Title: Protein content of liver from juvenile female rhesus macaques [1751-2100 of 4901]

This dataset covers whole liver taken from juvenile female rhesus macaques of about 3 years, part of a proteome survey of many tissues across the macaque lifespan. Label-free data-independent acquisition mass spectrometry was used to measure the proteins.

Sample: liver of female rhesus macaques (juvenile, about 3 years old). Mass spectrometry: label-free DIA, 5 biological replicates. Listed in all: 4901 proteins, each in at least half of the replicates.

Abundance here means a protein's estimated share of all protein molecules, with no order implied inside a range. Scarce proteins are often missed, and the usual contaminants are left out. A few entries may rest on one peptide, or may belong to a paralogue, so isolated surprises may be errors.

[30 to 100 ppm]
Id,Protein name
A0A1D5Q0P9,
A0A1D5Q116,
A0A1D5QJ98,
A0A1D5QLR2,
A0A1D5RAG9,
A0A1D5RBQ9,
A0A1D5RG16,
ACSL3,long-chain-fatty-acid--CoA ligase
COX1,Cytochrome c oxidase subunit 1
CPA3,Carboxypeptidase A3
EGK_00637,Phosphopantothenate--cysteine ligase
EGK_04223,L-serine deaminase
EGK_06982,NLR family member X1
EGK_10515,Tubulin-folding cofactor B
F6TLR3,
F7FEL4,
F7FPV8,Kringle domain-containing protein
F7HS46,
FARP1,"FERM, ARHGEF and pleckstrin domain-containing protein 1"
GDI1,Rab GDP dissociation inhibitor
HMOX1,Heme oxygenase 1
LOC114674453,AAA+ ATPase domain-containing protein
LOC706710,Large ribosomal subunit protein mL62
MIEN1,Migration and invasion enhancer 1
MYL9,Myosin light chain 9
NQO2,Ribosyldihydronicotinamide dehydrogenase [quinone]
PREB,Prolactin regulatory element-binding protein
PSMD12,26S proteasome non-ATPase regulatory subunit 12
SLC9A3R2,Na(+)/H(+) exchange regulatory cofactor NHE-RF2 isoform a
SULT1A3,Sulfotransferase
TRIM25,E3 ubiquitin/ISG15 ligase TRIM25
TRIM72,RNA-binding protein FUS
U2SURP,U2 snRNP-associated SURP motif-containing protein

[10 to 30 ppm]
Gene or accession,Protein
A0A1D5Q0P6,
A0A1D5Q0S1,
A0A1D5Q3W5,
A0A1D5Q473,
A0A1D5Q4Q7,
A0A1D5Q6N4,
A0A1D5Q7S9,
A0A1D5Q8H0,
A0A1D5QAC7,
A0A1D5QBB9,
A0A1D5QBF8,
A0A1D5QBY4,
A0A1D5QEX4,
A0A1D5QEY6,
A0A1D5QFQ1,
A0A1D5QFW4,
A0A1D5QG35,
A0A1D5QHI0,
A0A1D5QJB5,
A0A1D5QKX0,
A0A1D5QMC0,
A0A1D5QP73,
A0A1D5QQ28,
A0A1D5QRK1,
A0A1D5QS02,
A0A1D5QS65,
A0A1D5QSP8,
A0A1D5QST3,
A0A1D5QUD4,
A0A1D5QXG4,
A0A1D5QXW7,
A0A1D5QY74,
A0A1D5R2C0,
A0A1D5R4G5,
A0A1D5R5X7,
A0A1D5R689,
A0A1D5R7Q3,
A0A1D5RCH0,
A0A1D5RD80,
A0A1D5RGD0,
A0A1D5RKP9,
ABCB4,Phosphatidylcholine translocator ABCB4
ABCB7,"Iron-sulfur clusters transporter ABCB7, mitochondrial"
ABLIM1,Actin-binding LIM protein 1 isoform b
ACP6,Lysophosphatidic acid phosphatase type 6
ALCAM,CD166 antigen
ALG2,"Alpha-1,3/1,6-mannosyltransferase ALG2"
ALG5,Dolichyl-phosphate beta-glucosyltransferase
ALPL,Alkaline phosphatase
ANKFY1,Rabankyrin-5
ANXA1,Annexin
ANXA11,Annexin
APEX1,DNA repair nuclease/redox regulator APEX1
ARF5,ADP-ribosylation factor
ASPA,Aspartoacylase
ASPN,Asporin
ATG3,Ubiquitin-like-conjugating enzyme ATG3
ATL2,Atlastin GTPase 2
ATP6V0D1,V-type proton ATPase subunit
ATPAF2,ATP synthase mitochondrial F1 complex assembly factor 2
BID,BH3-interacting domain death agonist
BOLA1,BolA-like protein 1
BRCC3,Lys-63-specific deubiquitinase
BTF3,Transcription factor BTF3
BTF3L4,Transcription factor BTF3
C1orf69,"Putative transferase CAF17, mitochondrial"
CA14,carbonic anhydrase
CACYBP,Calcyclin-binding protein
CAMP,Cathelicidin antimicrobial peptide
CAPG,Macrophage-capping protein
CAPN2,Calpain-2 catalytic subunit
CASP3,Caspase-3
CAV1,Caveolin-1
CAVIN2,Caveolae associated protein 2
CCS,Copper chaperone for superoxide dismutase
CD209L2,C-type lectin CD209L2
CD47,Leukocyte surface antigen CD47
CEACAM1,Carcinoembryonic antigen-related cell adhesion molecule 1 isoform 4S
CHCHD7,Coiled-coil-helix-coiled-coil-helix domain-containing protein 7
CHPT1,Cholinephosphotransferase 1
CKB,Creatine kinase B-type
CLEC3B,C-type lectin domain family 3 member B
CLPB,Mitochondrial disaggregase
CNN2,Calponin
COBLL1,Cordon-bleu WH2 repeat protein like 1
COL6A6,Collagen type VI alpha 6 chain
COPS5,COP9 signalosome complex subunit 5
CORO1A,Coronin
CORO7,Coronin
COX16,"Cytochrome c oxidase assembly protein COX16 homolog, mitochondrial"
COX8A,Cytochrome c oxidase subunit 8
CPVL,Carboxypeptidase
CRYM,Ketimine reductase mu-crystallin
CSDA,DNA-binding protein A isoform b
CSRP2,Cysteine and glycine-rich protein 2
CTBP1,C-terminal-binding protein 1
CYBA,Cytochrome b-245 light chain
DDAH2,"DDAH family member 2, ADMA-independent"
DDX19A,RNA helicase
DERA,Deoxyribose-phosphate aldolase
DLC1,Rho GTPase-activating protein 7
DLG1,Disks large homolog 1
DNAJC19,Mitochondrial import inner membrane translocase subunit TIM14
DNM1L,Dynamin-1-like protein
DPP4,Dipeptidyl peptidase 4
DYNLRB1,Dynein light chain roadblock
EEA1,Early endosome antigen 1
EFTUD2,116 kDa U5 small nuclear ribonucleoprotein component
EGK_00996,RRM domain-containing protein
EGK_01256,26S proteasome non-ATPase regulatory subunit 4
EGK_01892,Torsin-1A-interacting protein 1
EGK_02313,Double-stranded RNA-binding protein Staufen homolog 1
EGK_03188,Selenoprotein O
EGK_04022,Selenocysteine-specific elongation factor
EGK_05656,Sulfotransferase
EGK_05707,Ig-like domain-containing protein
EGK_05904,Large ribosomal subunit protein bL21m
EGK_09273,von Willebrand factor A domain-containing protein 8
EGK_09984,ATP-dependent Clp protease proteolytic subunit
EGK_10595,ADF-H domain-containing protein
EGK_13050,Estradiol 17-beta-dehydrogenase 2
EGK_14339,Amine oxidase
EGK_16235,"Kynurenine/alpha-aminoadipate aminotransferase, mitochondrial"
EGK_16310,Tubulin beta chain
EGK_16822,HIT domain-containing protein
EGK_18436,Protein sel-1 homolog 1
EGK_18699,Mitochondrial peptide methionine sulfoxide reductase
EGK_19345,Protein scribble homolog
EGK_19348,Epiplakin
EGK_19855,APOBEC1 complementation factor
EGK_19960,Pyridine nucleotide-disulfide oxidoreductase domain-containing protein 2
EGK_20384,Peptidyl-prolyl cis-trans isomerase D
EGK_21421,Sec1 family domain-containing protein 1
EI24,EI24 autophagy associated transmembrane protein
EIF3D,Eukaryotic translation initiation factor 3 subunit D
EIF3I,Eukaryotic translation initiation factor 3 subunit I
ENSA,Alpha-endosulfine
ERGIC1,Endoplasmic reticulum-Golgi intermediate compartment protein
EVI5,Ecotropic viral integration site 5
F6RW81,
F6SNN4,dihydrofolate reductase
F6STI9,
F6VXI4,
F7ALX8,
F7CKN8,
F7EFW1,Ectonucleoside triphosphate diphosphohydrolase 1
F7GAP2,
F7GRE8,
F7GVF3,
F7H4H9,
F7H986,
F7HH41,
F7HH64,
F7HMG3,
F7HPF0,
FABP5,Fatty acid binding protein 5
FAM83H,Family with sequence similarity 83 member H
FUBP3,Far upstream element-binding protein 3
FXR1,RNA-binding protein FXR1
G3BP1,Ras GTPase-activating protein-binding protein 1
GALK2,N-acetylgalactosamine kinase
GCHFR,GTP cyclohydrolase 1 feedback regulatory protein
GCLM,Glutamate--cysteine ligase regulatory subunit
GET3,"Guided entry of tail-anchored proteins factor 3, ATPase"
GGT1,Gamma-glutamyltransferase 1
GIMAP4,"GTPase, IMAP family member 4"
GJB1,Gap junction protein
GNPDA1,Glucosamine-6-phosphate isomerase
GPX3,Glutathione peroxidase
GUSB,Beta-glucuronidase
GYG1,glycogenin glucosyltransferase
GYG2,glycogenin glucosyltransferase
H9FUK7,
H9H2Z1,
H9H302,Immunoglobulin lambda variable 3-9
HARS1,"Histidine--tRNA ligase, cytoplasmic"
HNRNPUL2,Heterogeneous nuclear ribonucleoprotein U-like protein 2
HP1BP3,Heterochromatin protein 1-binding protein 3
HSD17B11,Estradiol 17-beta-dehydrogenase 11
HTRA2,"Serine protease HTRA2, mitochondrial"
IDE,Insulin-degrading enzyme
IDH3B,"Isocitrate dehydrogenase [NAD] subunit, mitochondrial"
IDNK,Gluconokinase
IDO2,"Indoleamine 2,3-dioxygenase 2"
IGF2R,Cation-independent mannose-6-phosphate receptor
IMPA2,Inositol-1-monophosphatase
ITGB2,Integrin beta
ITIH1,Inter-alpha-trypsin inhibitor heavy chain H1
ITIH2,Inter-alpha-trypsin inhibitor heavy chain 2
KLHL41,Kelch-like protein 41
KPNA1,Importin subunit alpha
KRTCAP2,Dolichyl-diphosphooligosaccharide--protein glycosyltransferase subunit KCP2
LANCL1,Glutathione S-transferase LANCL1
LANCL2,LanC-like protein 2
LBR,Delta(14)-sterol reductase LBR
LGALS3BP,Galectin-3-binding protein
LIMS2,LIM and senescent cell antigen-like-containing domain protein
LOC715687,Phosphoserine phosphatase
LSM6,U6 snRNA-associated Sm-like protein LSm6
LUC7L2,RNA-binding protein Luc7-like
MACO1,Macoilin
MAGOH,Protein mago nashi homolog
Mamu-A,MHC class I antigen
MAN2A1,Alpha-mannosidase
MBL2,Mannose-binding protein C
MCEE,"Methylmalonyl-CoA epimerase, mitochondrial"
MCFD2,"Multiple coagulation factor deficiency 2, ER cargo receptor complex subunit"
MCTS1,Malignant T-cell-amplified sequence
MECR,"Enoyl-[acyl-carrier-protein] reductase, mitochondrial"
MET,Hepatocyte growth factor receptor
MIA3,Transport and Golgi organization protein 1 homolog
MRPL10,Large ribosomal subunit protein uL10m
MRRF,"Ribosome-recycling factor, mitochondrial"
MT2A,Metallothionein
MTAP,S-methyl-5'-thioadenosine phosphorylase
MVD,Diphosphomevalonate decarboxylase
MYL3,Myosin light chain 3
NCKAP1L,NCK associated protein 1 like
NCLN,Nicalin
NDUFV3,NADH:ubiquinone oxidoreductase subunit V3
NECAP1,Adaptin ear-binding coat-associated protein 1
NFIB,Nuclear factor 1
NOP56,Nucleolar protein 56
NOP58,Nucleolar protein 58
OGFRL1,Opioid growth factor receptor like 1
OTUB1,Ubiquitin thioesterase OTUB1
P82317,Neutrophil defensin 2
P82319,Defensin alpha 4
PAOX,Peroxisomal N(1)-acetyl-spermine/spermidine oxidase
PARP1,Poly [ADP-ribose] polymerase
PCNP,PEST proteolytic signal-containing nuclear protein
PDAP1,PDGFA associated protein 1
PDE12,"2',5'-phosphodiesterase 12"
PDS5B,PDS5 cohesin associated factor B
PEX11B,Peroxisomal biosis factor 11 beta
PEX11G,Peroxisomal biosis factor 11 gamma
PEX14,Peroxisomal membrane protein PEX14
PFKP,ATP-dependent 6-phosphofructokinase
PHYHD1,Phytanoyl-CoA dioxygenase domain-containing protein 1
PITPNB,Phosphatidylinositol transfer protein beta isoform
PLD3,5'-3' exonuclease PLD3
PLEKHA6,Pleckstrin homology domain containing A6
PPM1A,Protein phosphatase 1A
PPP1CB,Serine/threonine-protein phosphatase
PREP,Prolyl endopeptidase
PRPS1,Ribose-phosphate pyrophosphokinase 1
PRPSAP2,Phosphoribosyl pyrophosphate synthase-associated protein 2
PSMD13,26S proteasome non-ATPase regulatory subunit 13
PTCD3,Small ribosomal subunit protein mS39
RAB1A,"RAB1A, member RAS onco family"
RAB21,Ras-related protein Rab-21
RAB8B,small monomeric GTPase
RAP1A,small monomeric GTPase
RBBP4,"RB binding protein 4, chromatin remodeling factor"
RBKS,Ribokinase
RILPL1,RILP-like protein 1
RWDD3,RWD domain containing 3
SBDS,Ribosome maturation protein SBDS
SEC16A,Protein transport protein sec16
SEC23IP,SEC23-interacting protein
SEC24D,"SEC24 homolog D, COPII coat complex component"
SEC63,Translocation protein SEC63 homolog
SELENOH,Selenoprotein H
SEPHS2,"Selenide, water dikinase 2"
SERPINF2,Serpin family F member 2
SF3B1,Splicing factor 3B subunit 1
SFXN2,Sidoreflexin
SFXN5,Sidoreflexin
SGPL1,Sphingosine-1-phosphate lyase 1
SH3D19,SH3 domain-containing protein 19
SHFL,Shiftless antiviral inhibitor of ribosomal frameshifting
SKIC8,Superkiller complex protein 8
SLC33A1,Acetyl-coenzyme A transporter 1
SNX6,Sorting nexin
SNX9,Sorting nexin
SPTLC1,Serine palmitoyltransferase 1
SQSTM1,Sequestosome-1
SRP54,Signal recognition particle 54 kDa protein
SRPRA,Signal recognition particle receptor subunit alpha
STX7,Syntaxin-7
SUB1,Activated RNA polymerase II transcriptional coactivator p15
SYNGR2,Synaptogyrin
SYNJ2BP,Synaptojanin-2-binding protein
TBC1D15,TBC1 domain family member 15
TGOLN2,Trans-golgi network protein 2
THRAP3,Thyroid hormone receptor associated protein 3
TIMM9,Mitochondrial import inner membrane translocase subunit
TJP1,Zona occludens protein 1
TJP2,Tight junction protein 2
TM9SF2,Transmembrane 9 superfamily member
TM9SF3,Transmembrane 9 superfamily member
TMED4,Transmembrane emp24 domain-containing protein 4
TMEM135,Transmembrane protein 135
TMPO,Thymopoietin
TMUB1,Transmembrane and ubiquitin-like domain-containing protein 1
TNC,Tenascin
TOM1,Target of myb1 membrane trafficking protein
TOR1AIP2,Torsin A interacting protein 2
TPD52L2,TPD52 like 2
TPMT,Thiopurine S-methyltransferase
TRAM1,Translocating chain-associated membrane protein
TRIM28,Transcription intermediary factor 1-beta
TSN,Translin
TUBGCP2,Gamma-tubulin complex component
TXNRD2,thioredoxin-disulfide reductase (NADPH)
U2AF1,U2 small nuclear RNA auxiliary factor 1
U2AF2,Splicing factor U2AF subunit
UBQLN1,Ubiquilin 1
UFC1,Ubiquitin-fold modifier-conjugating enzyme 1
UFD1,Ubiquitin recognition factor in ER associated degradation 1
UFL1,E3 UFM1-protein ligase 1
UPF1,Regulator of nonsense transcripts 1
VAC14,Protein VAC14 homolog
W5QVR7,Complement factor H-related 3-like protein
WARS1,Solute carrier family 25 member 47
WIBG,Partner of Y14 and mago isoform 1
ZC3H14,Zinc finger CCCH domain-containing protein 14